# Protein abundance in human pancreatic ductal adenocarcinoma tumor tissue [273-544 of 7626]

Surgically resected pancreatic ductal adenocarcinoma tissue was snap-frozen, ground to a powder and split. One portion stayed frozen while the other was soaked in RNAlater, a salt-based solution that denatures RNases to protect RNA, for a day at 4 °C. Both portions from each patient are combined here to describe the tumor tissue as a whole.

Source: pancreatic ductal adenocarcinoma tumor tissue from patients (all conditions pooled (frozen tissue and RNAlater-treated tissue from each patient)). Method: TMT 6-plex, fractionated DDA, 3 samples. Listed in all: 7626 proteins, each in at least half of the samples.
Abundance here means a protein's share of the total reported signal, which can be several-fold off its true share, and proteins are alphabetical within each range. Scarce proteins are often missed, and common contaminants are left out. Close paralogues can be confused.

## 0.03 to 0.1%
{"Symbol": "A0A1W2PNV4", "Accession": "A0A1W2PNV4", "Protein": "Actin-related protein 2/3 complex subunit 1A"}
{"Symbol": "AARS1", "Accession": "P49588", "Protein": "Alanine--tRNA ligase, cytoplasmic"}
{"Symbol": "ACADVL", "Accession": "P49748", "Protein": "Very long-chain specific acyl-CoA dehydrogenase, mitochondrial"}
{"Symbol": "ACAT1", "Accession": "P24752", "Protein": "Acetyl-CoA acetyltransferase, mitochondrial"}
{"Symbol": "ACLY", "Accession": "P53396", "Protein": "ATP-citrate synthase"}
{"Symbol": "ACO1", "Accession": "P21399", "Protein": "Cytoplasmic aconitate hydratase"}
{"Symbol": "ACTR2", "Accession": "P61160", "Protein": "Actin-related protein 2"}
{"Symbol": "AEBP1", "Accession": "Q8IUX7", "Protein": "Adipocyte enhancer-binding protein 1"}
{"Symbol": "AHCY", "Accession": "P23526", "Protein": "Adenosylhomocysteinase"}
{"Symbol": "AK2", "Accession": "P54819", "Protein": "Adenylate kinase 2, mitochondrial"}
{"Symbol": "AKAP12", "Accession": "Q02952", "Protein": "A-kinase anchor protein 12"}
{"Symbol": "AKR1A1", "Accession": "P14550", "Protein": "Aldo-keto reductase family 1 member A1"}
{"Symbol": "AKR1B1", "Accession": "P15121", "Protein": "Aldo-keto reductase family 1 member B1"}
{"Symbol": "ALDH7A1", "Accession": "P49419", "Protein": "Alpha-aminoadipic semialdehyde dehydrogenase"}
{"Symbol": "AOC3", "Accession": "Q16853", "Protein": "Amine oxidase [copper-containing] 3"}
{"Symbol": "AP1B1", "Accession": "Q10567", "Protein": "AP-1 complex subunit beta-1"}
{"Symbol": "APEX1", "Accession": "P27695", "Protein": "DNA repair nuclease/redox regulator APEX1"}
{"Symbol": "APOA2", "Accession": "P02652", "Protein": "Apolipoprotein A-II"}
{"Symbol": "ARCN1", "Accession": "P48444", "Protein": "Coatomer subunit delta"}
{"Symbol": "ARHGAP1", "Accession": "Q07960", "Protein": "Rho GTPase-activating protein 1"}
{"Symbol": "ARHGDIA", "Accession": "P52565", "Protein": "Rho GDP-dissociation inhibitor 1"}
{"Symbol": "ARHGDIB", "Accession": "P52566", "Protein": "Rho GDP-dissociation inhibitor 2"}
{"Symbol": "ARPC4", "Accession": "P59998", "Protein": "Actin-related protein 2/3 complex subunit 4"}
{"Symbol": "ATIC", "Accession": "P31939", "Protein": "Bifunctional purine biosynthesis protein ATIC"}
{"Symbol": "ATL3", "Accession": "Q6DD88", "Protein": "Atlastin-3"}
{"Symbol": "ATP5F1C", "Accession": "P36542", "Protein": "ATP synthase F(1) complex subunit gamma, mitochondrial"}
{"Symbol": "ATP5PD", "Accession": "O75947", "Protein": "ATP synthase peripheral stalk subunit d, mitochondrial"}
{"Symbol": "ATP5PO", "Accession": "P48047", "Protein": "ATP synthase peripheral stalk subunit OSCP, mitochondrial"}
{"Symbol": "B2M", "Accession": "P61769", "Protein": "Beta-2-microglobulin"}
{"Symbol": "BCAP31", "Accession": "P51572", "Protein": "B-cell receptor-associated protein 31"}
{"Symbol": "C1R", "Accession": "P00736", "Protein": "Complement C1r subcomponent"}
{"Symbol": "C4BPA", "Accession": "P04003", "Protein": "C4b-binding protein alpha chain"}
{"Symbol": "C5", "Accession": "P01031", "Protein": "Complement C5"}
{"Symbol": "C9", "Accession": "P02748", "Protein": "Complement component C9"}
{"Symbol": "CALU", "Accession": "O43852", "Protein": "Calumenin"}
{"Symbol": "CAPZA1", "Accession": "P52907", "Protein": "F-actin-capping protein subunit alpha-1"}
{"Symbol": "CAPZB", "Accession": "P47756", "Protein": "F-actin-capping protein subunit beta"}
{"Symbol": "CAVIN1", "Accession": "Q6NZI2", "Protein": "Caveolae-associated protein 1"}
{"Symbol": "CCT2", "Accession": "P78371", "Protein": "T-complex protein 1 subunit beta"}
{"Symbol": "CCT4", "Accession": "P50991", "Protein": "T-complex protein 1 subunit delta"}
{"Symbol": "CCT5", "Accession": "P48643", "Protein": "T-complex protein 1 subunit epsilon"}
{"Symbol": "CCT6A", "Accession": "P40227", "Protein": "T-complex protein 1 subunit zeta"}
{"Symbol": "CCT7", "Accession": "Q99832", "Protein": "T-complex protein 1 subunit eta"}
{"Symbol": "CDC42", "Accession": "P60953", "Protein": "Cell division control protein 42 homolog"}
{"Symbol": "CELA2A", "Accession": "P08217", "Protein": "Chymotrypsin-like elastase family member 2A"}
{"Symbol": "CELA3B", "Accession": "P08861", "Protein": "Chymotrypsin-like elastase family member 3B"}
{"Symbol": "CES1", "Accession": "P23141", "Protein": "Liver carboxylesterase 1"}
{"Symbol": "CLIC1", "Accession": "O00299", "Protein": "Chloride intracellular channel protein 1"}
{"Symbol": "CLU", "Accession": "P10909", "Protein": "Clusterin"}
{"Symbol": "CNN1", "Accession": "P51911", "Protein": "Calponin-1"}
{"Symbol": "COL5A1", "Accession": "P20908", "Protein": "Collagen alpha-1(V) chain"}
{"Symbol": "COL5A2", "Accession": "P05997", "Protein": "Collagen alpha-2(V) chain"}
{"Symbol": "COPB1", "Accession": "P53618", "Protein": "Coatomer subunit beta"}
{"Symbol": "COPB2", "Accession": "P35606", "Protein": "Coatomer subunit beta'"}
{"Symbol": "COPG1", "Accession": "Q9Y678", "Protein": "Coatomer subunit gamma-1"}
{"Symbol": "CORO1A", "Accession": "P31146", "Protein": "Coronin-1A"}
{"Symbol": "CORO1C", "Accession": "Q9ULV4", "Protein": "Coronin-1C"}
{"Symbol": "COTL1", "Accession": "Q14019", "Protein": "Coactosin-like protein"}
{"Symbol": "CP", "Accession": "P00450", "Protein": "Ceruloplasmin"}
{"Symbol": "CS", "Accession": "O75390", "Protein": "Citrate synthase, mitochondrial"}
{"Symbol": "CTRC", "Accession": "Q99895", "Protein": "Chymotrypsin-C"}
{"Symbol": "CTSB", "Accession": "P07858", "Protein": "Cathepsin B"}
{"Symbol": "CTTN", "Accession": "Q14247", "Protein": "Src substrate cortactin"}
{"Symbol": "CYB5R3", "Accession": "P00387", "Protein": "NADH-cytochrome b5 reductase 3"}
{"Symbol": "CYBB", "Accession": "P04839", "Protein": "NADPH oxidase 2"}
{"Symbol": "DDB1", "Accession": "Q16531", "Protein": "DNA damage-binding protein 1"}
{"Symbol": "DDX1", "Accession": "Q92499", "Protein": "ATP-dependent RNA helicase DDX1"}
{"Symbol": "DDX3X", "Accession": "O00571", "Protein": "ATP-dependent RNA helicase DDX3X"}
{"Symbol": "DDX5", "Accession": "P17844", "Protein": "Probable ATP-dependent RNA helicase DDX5"}
{"Symbol": "DEFA3/DEFA1", "Accession": "P59666", "Protein": "Neutrophil defensin 3"}
{"Symbol": "DHX9", "Accession": "Q08211", "Protein": "ATP-dependent RNA helicase A"}
{"Symbol": "DLD", "Accession": "P09622", "Protein": "Dihydrolipoyl dehydrogenase, mitochondrial"}
{"Symbol": "DSTN", "Accession": "P60981", "Protein": "Destrin"}
{"Symbol": "ECHS1", "Accession": "P30084", "Protein": "Enoyl-CoA hydratase, mitochondrial"}
{"Symbol": "EFEMP1", "Accession": "Q12805", "Protein": "EGF-containing fibulin-like extracellular matrix protein 1"}
{"Symbol": "EHD2", "Accession": "Q9NZN4", "Protein": "EH domain-containing protein 2"}
{"Symbol": "EIF3A", "Accession": "Q14152", "Protein": "Eukaryotic translation initiation factor 3 subunit A"}
{"Symbol": "EIF4A2", "Accession": "Q14240", "Protein": "Eukaryotic initiation factor 4A-II"}
{"Symbol": "EIF4G1", "Accession": "Q04637", "Protein": "Eukaryotic translation initiation factor 4 gamma 1"}
{"Symbol": "EIF5A/EIF5AL1", "Accession": "P63241", "Protein": "Eukaryotic translation initiation factor 5A-1"}
{"Symbol": "EMILIN1", "Accession": "Q9Y6C2", "Protein": "EMILIN-1"}
{"Symbol": "EML4", "Accession": "Q9HC35", "Protein": "Echinoderm microtubule-associated protein-like 4"}
{"Symbol": "EPB41L2", "Accession": "O43491", "Protein": "Band 4.1-like protein 2"}
{"Symbol": "EPHX1", "Accession": "P07099", "Protein": "Epoxide hydrolase 1"}
{"Symbol": "ERAP1", "Accession": "Q9NZ08", "Protein": "Endoplasmic reticulum aminopeptidase 1"}
{"Symbol": "ERO1A", "Accession": "Q96HE7", "Protein": "ERO1-like protein alpha"}
{"Symbol": "ERP29", "Accession": "P30040", "Protein": "Endoplasmic reticulum resident protein 29"}
{"Symbol": "ERP44", "Accession": "Q9BS26", "Protein": "Endoplasmic reticulum resident protein 44"}
{"Symbol": "ESYT1", "Accession": "Q9BSJ8", "Protein": "Extended synaptotagmin-1"}
{"Symbol": "EZR", "Accession": "P15311", "Protein": "Ezrin"}
{"Symbol": "FAP", "Accession": "Q12884", "Protein": "Prolyl endopeptidase FAP"}
{"Symbol": "FASN", "Accession": "P49327", "Protein": "Fatty acid synthase"}
{"Symbol": "FBLN2", "Accession": "P98095", "Protein": "Fibulin-2"}
{"Symbol": "FBP1", "Accession": "P09467", "Protein": "Fructose-1,6-bisphosphatase 1"}
{"Symbol": "FERMT2", "Accession": "Q96AC1", "Protein": "Fermitin family homolog 2"}
{"Symbol": "FH", "Accession": "P07954", "Protein": "Fumarate hydratase, mitochondrial"}
{"Symbol": "FHL2", "Accession": "Q14192", "Protein": "Four and a half LIM domains protein 2"}
{"Symbol": "FLNC", "Accession": "Q14315", "Protein": "Filamin-C"}
{"Symbol": "FTH1", "Accession": "P02794", "Protein": "Ferritin heavy chain"}
{"Symbol": "FTL", "Accession": "P02792", "Protein": "Ferritin light chain"}
{"Symbol": "GCN1", "Accession": "Q92616", "Protein": "Stalled ribosome sensor GCN1"}
{"Symbol": "GLUD1/GLUD2", "Accession": "P00367", "Protein": "Glutamate dehydrogenase 1, mitochondrial"}
{"Symbol": "GOLGB1", "Accession": "Q14789", "Protein": "Golgin subfamily B member 1"}
{"Symbol": "GOT2", "Accession": "P00505", "Protein": "Aspartate aminotransferase, mitochondrial"}
{"Symbol": "GP2", "Accession": "P55259", "Protein": "Pancreatic secretory granule membrane major glycoprotein GP2"}
{"Symbol": "GSTA2", "Accession": "P09210", "Protein": "Glutathione S-transferase A2"}
{"Symbol": "GSTM3", "Accession": "P21266", "Protein": "Glutathione S-transferase Mu 3"}
{"Symbol": "GSTO1", "Accession": "P78417", "Protein": "Glutathione S-transferase omega-1"}
{"Symbol": "H1-0", "Accession": "P07305", "Protein": "Histone H1.0"}
{"Symbol": "H1-5", "Accession": "P16401", "Protein": "Histone H1.5"}
{"Symbol": "HADH", "Accession": "Q16836", "Protein": "Hydroxyacyl-coenzyme A dehydrogenase, mitochondrial"}
{"Symbol": "HADHB", "Accession": "P55084", "Protein": "Trifunctional enzyme subunit beta, mitochondrial"}
{"Symbol": "HDGF", "Accession": "P51858", "Protein": "Hepatoma-derived growth factor"}
{"Symbol": "HEXB", "Accession": "P07686", "Protein": "Beta-hexosaminidase subunit beta"}
{"Symbol": "HLA-DRA", "Accession": "P01903", "Protein": "HLA class II histocompatibility antigen, DR alpha chain"}
{"Symbol": "HNRNPA1/HNRNPA1L2", "Accession": "P09651", "Protein": "Heterogeneous nuclear ribonucleoprotein A1"}
{"Symbol": "HNRNPA3", "Accession": "P51991", "Protein": "Heterogeneous nuclear ribonucleoprotein A3"}
{"Symbol": "HNRNPC", "Accession": "P07910", "Protein": "Heterogeneous nuclear ribonucleoproteins C1/C2"}
{"Symbol": "HNRNPD", "Accession": "Q14103", "Protein": "Heterogeneous nuclear ribonucleoprotein D0"}
{"Symbol": "HNRNPF", "Accession": "P52597", "Protein": "Heterogeneous nuclear ribonucleoprotein F"}
{"Symbol": "HNRNPL", "Accession": "P14866", "Protein": "Heterogeneous nuclear ribonucleoprotein L"}
{"Symbol": "HNRNPUL2", "Accession": "Q1KMD3", "Protein": "Heterogeneous nuclear ribonucleoprotein U-like protein 2"}
{"Symbol": "HP1BP3", "Accession": "Q5SSJ5", "Protein": "Heterochromatin protein 1-binding protein 3"}
{"Symbol": "HSD17B4", "Accession": "P51659", "Protein": "Peroxisomal multifunctional enzyme type 2"}
{"Symbol": "HUWE1", "Accession": "Q7Z6Z7", "Protein": "E3 ubiquitin-protein ligase HUWE1"}
{"Symbol": "IARS1", "Accession": "P41252", "Protein": "Isoleucine--tRNA ligase, cytoplasmic"}
{"Symbol": "IDH1", "Accession": "O75874", "Protein": "Isocitrate dehydrogenase [NADP] cytoplasmic"}
{"Symbol": "IGHA2", "Accession": "P01877", "Protein": "Immunoglobulin heavy constant alpha 2"}
{"Symbol": "ILF3", "Accession": "Q12906", "Protein": "Interleukin enhancer-binding factor 3"}
{"Symbol": "IMMT", "Accession": "Q16891", "Protein": "MICOS complex subunit MIC60"}
{"Symbol": "IPO5", "Accession": "O00410", "Protein": "Importin-5"}
{"Symbol": "ITGA1", "Accession": "P56199", "Protein": "Integrin alpha-1"}
{"Symbol": "ITGAV", "Accession": "P06756", "Protein": "Integrin alpha-V"}
{"Symbol": "ITGB2", "Accession": "P05107", "Protein": "Integrin beta-2"}
{"Symbol": "KIF5B", "Accession": "P33176", "Protein": "Kinesin-1 heavy chain"}
{"Symbol": "KNG1", "Accession": "P01042", "Protein": "Kininogen-1"}
{"Symbol": "KPNB1", "Accession": "Q14974", "Protein": "Importin subunit beta-1"}
{"Symbol": "LAMA5", "Accession": "O15230", "Protein": "Laminin subunit alpha-5"}
{"Symbol": "LAMB2", "Accession": "P55268", "Protein": "Laminin subunit beta-2"}
{"Symbol": "LGALS3BP", "Accession": "Q08380", "Protein": "Galectin-3-binding protein"}
{"Symbol": "LIMA1", "Accession": "Q9UHB6", "Protein": "LIM domain and actin-binding protein 1"}
{"Symbol": "LMAN1", "Accession": "P49257", "Protein": "Protein ERGIC-53"}
{"Symbol": "LMAN2", "Accession": "Q12907", "Protein": "Vesicular integral-membrane protein VIP36"}
{"Symbol": "LMNB2", "Accession": "Q03252", "Protein": "Lamin-B2"}
{"Symbol": "LPP", "Accession": "Q93052", "Protein": "Lipoma-preferred partner"}
{"Symbol": "LRPPRC", "Accession": "P42704", "Protein": "Leucine-rich PPR motif-containing protein, mitochondrial"}
{"Symbol": "LTA4H", "Accession": "P09960", "Protein": "Leukotriene A-4 hydrolase"}
{"Symbol": "LTBP1", "Accession": "Q14766", "Protein": "Latent-transforming growth factor beta-binding protein 1"}
{"Symbol": "LYZ", "Accession": "P61626", "Protein": "Lysozyme C"}
{"Symbol": "MACF1", "Accession": "Q9UPN3", "Protein": "Microtubule-actin cross-linking factor 1, isoforms 1/2/3/4/5"}
{"Symbol": "MACROH2A1", "Accession": "O75367", "Protein": "Core histone macro-H2A.1"}
{"Symbol": "MACROH2A2", "Accession": "Q9P0M6", "Protein": "Core histone macro-H2A.2"}
{"Symbol": "MAP1B", "Accession": "P46821", "Protein": "Microtubule-associated protein 1B"}
{"Symbol": "MATR3", "Accession": "P43243", "Protein": "Matrin-3"}
{"Symbol": "MNDA", "Accession": "P41218", "Protein": "Myeloid cell nuclear differentiation antigen"}
{"Symbol": "MPRIP", "Accession": "Q6WCQ1", "Protein": "Myosin phosphatase Rho-interacting protein"}
{"Symbol": "MRC1", "Accession": "P22897", "Protein": "Macrophage mannose receptor 1"}
{"Symbol": "MTHFD1", "Accession": "P11586", "Protein": "C-1-tetrahydrofolate synthase, cytoplasmic"}
{"Symbol": "MXRA5", "Accession": "Q9NR99", "Protein": "Matrix-remodeling-associated protein 5"}
{"Symbol": "MYH14", "Accession": "Q7Z406", "Protein": "Myosin-14"}
{"Symbol": "MYO1B", "Accession": "O43795", "Protein": "Unconventional myosin-Ib"}
{"Symbol": "NAMPT", "Accession": "P43490", "Protein": "Nicotinamide phosphoribosyltransferase"}
{"Symbol": "NIBAN2", "Accession": "Q96TA1", "Protein": "Protein Niban 2"}
{"Symbol": "NID1", "Accession": "P14543", "Protein": "Nidogen-1"}
{"Symbol": "NID2", "Accession": "Q14112", "Protein": "Nidogen-2"}
{"Symbol": "NNT", "Accession": "Q13423", "Protein": "NAD(P) transhydrogenase, mitochondrial"}
{"Symbol": "NPEPPS", "Accession": "P55786", "Protein": "Puromycin-sensitive aminopeptidase"}
{"Symbol": "NSF", "Accession": "P46459", "Protein": "Vesicle-fusing ATPase"}
{"Symbol": "OGDH", "Accession": "Q02218", "Protein": "2-oxoglutarate dehydrogenase complex component E1"}
{"Symbol": "PA2G4", "Accession": "Q9UQ80", "Protein": "Proliferation-associated protein 2G4"}
{"Symbol": "PABPC1/PABPC3", "Accession": "P11940", "Protein": "Polyadenylate-binding protein 1"}
{"Symbol": "PARP1", "Accession": "P09874", "Protein": "Poly [ADP-ribose] polymerase 1"}
{"Symbol": "PDCD6IP", "Accession": "Q8WUM4", "Protein": "Programmed cell death 6-interacting protein"}
{"Symbol": "PDLIM5", "Accession": "Q96HC4", "Protein": "PDZ and LIM domain protein 5"}
{"Symbol": "PFKL", "Accession": "P17858", "Protein": "ATP-dependent 6-phosphofructokinase, liver type"}
{"Symbol": "PGAM1", "Accession": "P18669", "Protein": "Phosphoglycerate mutase 1"}
{"Symbol": "PGM1", "Accession": "P36871", "Protein": "Phosphoglucomutase-1"}
{"Symbol": "PGM2", "Accession": "Q96G03", "Protein": "Phosphopentomutase"}
{"Symbol": "PICALM", "Accession": "Q13492", "Protein": "Phosphatidylinositol-binding clathrin assembly protein"}
{"Symbol": "PLG", "Accession": "P00747", "Protein": "Plasminogen"}
{"Symbol": "PLIN3", "Accession": "O60664", "Protein": "Perilipin-3"}
{"Symbol": "PNLIPRP2", "Accession": "P54317", "Protein": "Pancreatic lipase-related protein 2"}
{"Symbol": "PPIB", "Accession": "P23284", "Protein": "Peptidyl-prolyl cis-trans isomerase B"}
{"Symbol": "PPP1CA", "Accession": "P62136", "Protein": "Serine/threonine-protein phosphatase PP1-alpha catalytic subunit"}
{"Symbol": "PRDX2", "Accession": "P32119", "Protein": "Peroxiredoxin-2"}
{"Symbol": "PRDX3", "Accession": "P30048", "Protein": "Thioredoxin-dependent peroxide reductase, mitochondrial"}
{"Symbol": "PRDX4", "Accession": "Q13162", "Protein": "Peroxiredoxin-4"}
{"Symbol": "PRKCSH", "Accession": "P14314", "Protein": "Glucosidase 2 subunit beta"}
{"Symbol": "PRPF8", "Accession": "Q6P2Q9", "Protein": "Pre-mRNA-processing-splicing factor 8"}
{"Symbol": "PRSS3", "Accession": "P35030", "Protein": "Trypsin-3"}
{"Symbol": "PSMA4", "Accession": "P25789", "Protein": "Proteasome subunit alpha type-4"}
{"Symbol": "PSME1", "Accession": "Q06323", "Protein": "Proteasome activator complex subunit 1"}
{"Symbol": "PSME2", "Accession": "Q9UL46", "Protein": "Proteasome activator complex subunit 2"}
{"Symbol": "PTBP1", "Accession": "P26599", "Protein": "Polypyrimidine tract-binding protein 1"}
{"Symbol": "PTPRC", "Accession": "P08575", "Protein": "Receptor-type tyrosine-protein phosphatase C"}
{"Symbol": "PYGB", "Accession": "P11216", "Protein": "Glycogen phosphorylase, brain form"}
{"Symbol": "RAB7A", "Accession": "P51149", "Protein": "Ras-related protein Rab-7a"}
{"Symbol": "RAB8A", "Accession": "P61006", "Protein": "Ras-related protein Rab-8A"}
{"Symbol": "RACK1", "Accession": "P63244", "Protein": "Small ribosomal subunit protein RACK1"}
{"Symbol": "RAN", "Accession": "P62826", "Protein": "GTP-binding nuclear protein Ran"}
{"Symbol": "RANBP2", "Accession": "P49792", "Protein": "E3 SUMO-protein ligase RanBP2"}
{"Symbol": "RAP1B", "Accession": "P61224", "Protein": "Ras-related protein Rap-1b"}
{"Symbol": "RARS1", "Accession": "P54136", "Protein": "Arginine--tRNA ligase, cytoplasmic"}
{"Symbol": "RHOA", "Accession": "P61586", "Protein": "Transforming protein RhoA"}
{"Symbol": "RNF213", "Accession": "Q63HN8", "Protein": "E3 ubiquitin-protein ligase RNF213"}
{"Symbol": "RPL10A", "Accession": "P62906", "Protein": "Large ribosomal subunit protein uL1"}
{"Symbol": "RPL11", "Accession": "P62913", "Protein": "Large ribosomal subunit protein uL5"}
{"Symbol": "RPL13A", "Accession": "P40429", "Protein": "Large ribosomal subunit protein uL13"}
{"Symbol": "RPL15", "Accession": "P61313", "Protein": "Large ribosomal subunit protein eL15"}
{"Symbol": "RPL23", "Accession": "P62829", "Protein": "Large ribosomal subunit protein uL14"}
{"Symbol": "RPL23A", "Accession": "P62750", "Protein": "Large ribosomal subunit protein uL23"}
{"Symbol": "RPL24", "Accession": "P83731", "Protein": "Large ribosomal subunit protein eL24"}
{"Symbol": "RPL3", "Accession": "P39023", "Protein": "Large ribosomal subunit protein uL3"}
{"Symbol": "RPL34", "Accession": "P49207", "Protein": "Large ribosomal subunit protein eL34"}
{"Symbol": "RPL6", "Accession": "Q02878", "Protein": "Large ribosomal subunit protein eL6"}
{"Symbol": "RPL9", "Accession": "P32969", "Protein": "Large ribosomal subunit protein uL6"}
{"Symbol": "RPLP2", "Accession": "P05387", "Protein": "Large ribosomal subunit protein P2"}
{"Symbol": "RPS17", "Accession": "P08708", "Protein": "Small ribosomal subunit protein eS17"}
{"Symbol": "RPS5", "Accession": "P46782", "Protein": "Small ribosomal subunit protein uS7"}
{"Symbol": "RPS8", "Accession": "P62241", "Protein": "Small ribosomal subunit protein eS8"}
{"Symbol": "RPS9", "Accession": "P46781", "Protein": "Small ribosomal subunit protein uS4"}
{"Symbol": "RPSA", "Accession": "P08865", "Protein": "Small ribosomal subunit protein uS2"}
{"Symbol": "RTN4", "Accession": "Q9NQC3", "Protein": "Reticulon-4"}
{"Symbol": "S100A4", "Accession": "P26447", "Protein": "Protein S100-A4"}
{"Symbol": "S100A6", "Accession": "P06703", "Protein": "Protein S100-A6"}
{"Symbol": "SEC31A", "Accession": "O94979", "Protein": "Protein transport protein Sec31A"}
{"Symbol": "SEPTIN2", "Accession": "Q15019", "Protein": "Septin-2"}
{"Symbol": "SEPTIN9", "Accession": "Q9UHD8", "Protein": "Septin-9"}
{"Symbol": "SERBP1", "Accession": "Q8NC51", "Protein": "SERPINE1 mRNA-binding protein 1"}
{"Symbol": "SERPINA3", "Accession": "P01011", "Protein": "Alpha-1-antichymotrypsin"}
{"Symbol": "SERPINB6", "Accession": "P35237", "Protein": "Serpin B6"}
{"Symbol": "SERPINC1", "Accession": "P01008", "Protein": "Antithrombin-III"}
{"Symbol": "SERPINF1", "Accession": "P36955", "Protein": "Pigment epithelium-derived factor"}
{"Symbol": "SF3B1", "Accession": "O75533", "Protein": "Splicing factor 3B subunit 1"}
{"Symbol": "SFN", "Accession": "P31947", "Protein": "14-3-3 protein sigma"}
{"Symbol": "SLC25A24", "Accession": "Q6NUK1", "Protein": "Mitochondrial adenyl nucleotide antiporter SLC25A24"}
{"Symbol": "SLC25A3", "Accession": "Q00325", "Protein": "Solute carrier family 25 member 3"}
{"Symbol": "SNRNP200", "Accession": "O75643", "Protein": "U5 small nuclear ribonucleoprotein 200 kDa helicase"}
{"Symbol": "SQOR", "Accession": "Q9Y6N5", "Protein": "Sulfide:quinone oxidoreductase, mitochondrial"}
{"Symbol": "SSB", "Accession": "P05455", "Protein": "Lupus La protein"}
{"Symbol": "ST13/ST13P5/ST13P4", "Accession": "P50502", "Protein": "Hsc70-interacting protein"}
{"Symbol": "STAT1", "Accession": "P42224", "Protein": "Signal transducer and activator of transcription 1-alpha/beta"}
{"Symbol": "STIP1", "Accession": "P31948", "Protein": "Stress-induced-phosphoprotein 1"}
{"Symbol": "STT3A", "Accession": "P46977", "Protein": "Dolichyl-diphosphooligosaccharide--protein glycosyltransferase subunit STT3A"}
{"Symbol": "SUCLG2", "Accession": "Q96I99", "Protein": "Succinate--CoA ligase [GDP-forming] subunit beta, mitochondrial"}
{"Symbol": "SYNCRIP", "Accession": "O60506", "Protein": "Heterogeneous nuclear ribonucleoprotein Q"}
{"Symbol": "SYNE2", "Accession": "Q8WXH0", "Protein": "Nesprin-2"}
{"Symbol": "TALDO1", "Accession": "P37837", "Protein": "Transaldolase"}
{"Symbol": "TARS1", "Accession": "P26639", "Protein": "Threonine--tRNA ligase 1, cytoplasmic"}
{"Symbol": "TCP1", "Accession": "P17987", "Protein": "T-complex protein 1 subunit alpha"}
{"Symbol": "TLN2", "Accession": "Q9Y4G6", "Protein": "Talin-2"}
{"Symbol": "TMED10", "Accession": "P49755", "Protein": "Transmembrane emp24 domain-containing protein 10"}
{"Symbol": "TNS1", "Accession": "Q9HBL0", "Protein": "Tensin-1"}
{"Symbol": "TNXB", "Accession": "P22105", "Protein": "Tenascin-X"}
{"Symbol": "TPM3", "Accession": "P06753", "Protein": "Tropomyosin alpha-3 chain"}
{"Symbol": "TPR", "Accession": "P12270", "Protein": "Nucleoprotein TPR"}
{"Symbol": "TTR", "Accession": "P02766", "Protein": "Transthyretin"}
{"Symbol": "TXN", "Accession": "P10599", "Protein": "Thioredoxin"}
{"Symbol": "UGGT1", "Accession": "Q9NYU2", "Protein": "UDP-glucose:glycoprotein glucosyltransferase 1"}
{"Symbol": "UGP2", "Accession": "Q16851", "Protein": "UTP--glucose-1-phosphate uridylyltransferase"}
{"Symbol": "USO1", "Accession": "O60763", "Protein": "General vesicular transport factor p115"}
{"Symbol": "VARS1", "Accession": "P26640", "Protein": "Valine--tRNA ligase"}
{"Symbol": "VAT1", "Accession": "Q99536", "Protein": "Synaptic vesicle membrane protein VAT-1 homolog"}
{"Symbol": "VDAC2", "Accession": "P45880", "Protein": "Non-selective voltage-gated ion channel VDAC2"}
{"Symbol": "VPS13C", "Accession": "Q709C8", "Protein": "Intermembrane lipid transfer protein VPS13C"}
{"Symbol": "VPS35", "Accession": "Q96QK1", "Protein": "Vacuolar protein sorting-associated protein 35"}
{"Symbol": "VTN", "Accession": "P04004", "Protein": "Vitronectin"}
{"Symbol": "XPO1", "Accession": "O14980", "Protein": "Exportin-1"}
{"Symbol": "YWHAB", "Accession": "P31946", "Protein": "14-3-3 protein beta/alpha"}
{"Symbol": "YWHAG", "Accession": "P61981", "Protein": "14-3-3 protein gamma"}
{"Symbol": "YWHAH", "Accession": "Q04917", "Protein": "14-3-3 protein eta"}
{"Symbol": "YWHAQ", "Accession": "P27348", "Protein": "14-3-3 protein theta"}